== NCU09709 – T-complex protein 1 subunit zeta, Neurospora crassa ==

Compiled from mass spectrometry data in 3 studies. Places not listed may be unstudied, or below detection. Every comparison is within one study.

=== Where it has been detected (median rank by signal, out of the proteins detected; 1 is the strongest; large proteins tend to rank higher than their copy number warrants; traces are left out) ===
• mycelium; #350 of 3600 (1 study)
• cultured cells; #390 of 3200 (2 studies, 320 to 460)
• conidia; #430 of 3600 (1 study)